## SGT1 Protein SGT1, Saccharomyces cerevisiae

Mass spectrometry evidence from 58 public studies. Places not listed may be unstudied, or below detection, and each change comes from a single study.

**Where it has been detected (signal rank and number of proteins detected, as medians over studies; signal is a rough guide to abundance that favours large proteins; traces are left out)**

* cultured cells — no. 1600 of 3600 (50 studies, middle half 1400 to 1900)
* meiotic cells — no. 1700 of 2600 (1 study)

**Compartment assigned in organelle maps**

* cytosol — yeast cells

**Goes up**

* soluble fraction of Saccharomyces cerevisiae cultures | 37 °C for 30 min then recovery at 25 °C vs 25 °C | 5-fold (n=3)
* soluble fraction of Saccharomyces cerevisiae cultures | 42 °C for 30 min then recovery at 25 °C vs 25 °C | 3-fold (n=3)
* whole-cell extracts of Saccharomyces cerevisiae cells sorted by replicative age | replicatively aged vs young cells, both under caloric restriction | 5.7-fold (n=3)
* chromatin fraction of alpha-factor G1-arrested Saccharomyces cerevisiae cells | Zeocin vs untreated, in wild-type cells | 1.4-fold (n=3)
* clarified lysate of Saccharomyces cerevisiae BY4742 cells from log-phase culture | desiccated and rehydrated soluble fraction vs total lysate | 1.6-fold (n=3)
* whole-cell homogenate of Saccharomyces cerevisiae (strain SSY122) cells grown in SCD medium | 8 mM DTT (2 h) vs untreated | 1.5-fold (n=3)

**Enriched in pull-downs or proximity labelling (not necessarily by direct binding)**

* anti-HA pull-downs from Saccharomyces cerevisiae cell lysates | HA-PUB1 WT pull-down vs background control pull-down | 5.5-fold (n=5)
* anti-HA pull-downs from Saccharomyces cerevisiae cell lysates | HA-PUB1 mutant N pull-down vs background control pull-down | 3.7-fold (n=5)
* streptavidin pull-downs of desthiobiotin-labeled proteins from Saccharomyces cerevisiae cells | DestniID-Odc1 proximity labeling vs empty-vector control | 11-fold (n=3)

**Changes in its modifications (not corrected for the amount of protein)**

* S156 phosphorylation (Q08446): Saccharomyces cerevisiae cells grown in SD medium | 8 days of starvation vs exponential growth, both untreated | quantified only in day 8 untreated (n=3)
* S165 phosphorylation (Q08446): Saccharomyces cerevisiae wild-type cells grown in synthetic dextrose complete medium | nitrogen starvation vs exponential growth, wild type | 1.6-fold higher (n=6)
* S168 phosphorylation (Q08446): Saccharomyces cerevisiae cells grown in SD medium | 8 days of starvation vs exponential growth, both untreated | 3.1-fold higher (n=3)
* S168 phosphorylation (Q08446): Saccharomyces cerevisiae cells grown in SD medium | heat shock vs exponential growth, both untreated | 2.6-fold higher (n=3)
* S168 phosphorylation (Q08446): Saccharomyces cerevisiae BY4741 cells | starvation vs exponential growth | 1.9-fold higher (n=2)
* S171 phosphorylation (Q08446): Saccharomyces cerevisiae cells grown in SD medium | PKA inhibitor vs untreated, in exponential growth | 4.8-fold lower (n=3)
* S171 phosphorylation (Q08446): Saccharomyces cerevisiae BY4741 cells | starvation vs exponential growth | 4.7-fold lower (n=2)
* S307 phosphorylation (Q08446): Saccharomyces cerevisiae cells grown in SD medium | 8 days of starvation vs exponential growth, both untreated | 4.2-fold higher (n=3)